Title: Drosophila melanogaster galla-2, MIP18 family protein galla-2

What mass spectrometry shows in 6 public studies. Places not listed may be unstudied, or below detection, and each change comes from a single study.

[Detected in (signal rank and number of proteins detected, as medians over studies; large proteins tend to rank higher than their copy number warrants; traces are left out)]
S2R+ cells  rank 1700 of 4200 (1 study)
preblastoderm embryo extract  rank 1300 of 2500 (1 study)
larva  rank 3000 of 5100 (2 studies, 2800 to 3200)
testis  rank 3200 of 5700 (1 study)
prepupa  rank 3500 of 6900 (1 study)

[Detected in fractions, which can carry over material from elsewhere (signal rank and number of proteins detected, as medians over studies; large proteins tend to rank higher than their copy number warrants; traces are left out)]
L2-4 cells, final pellet  rank 120 of 3300 (1 study)
L2-4 cells, chromatin  rank 500 of 3400 (1 study)
L2-4 cells, soluble nuclear extract  rank 570 of 3800 (1 study)